bbp-1, Branchpoint-bridging protein in Neurospora crassa

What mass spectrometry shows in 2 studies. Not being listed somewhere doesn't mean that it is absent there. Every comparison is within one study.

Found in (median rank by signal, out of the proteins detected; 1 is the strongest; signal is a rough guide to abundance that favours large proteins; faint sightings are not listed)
conidia; no. 1400 of 3600 (1 study)
mycelium; no. 1500 of 3600 (1 study)
cultured cells; no. 1800 of 3600 (1 study)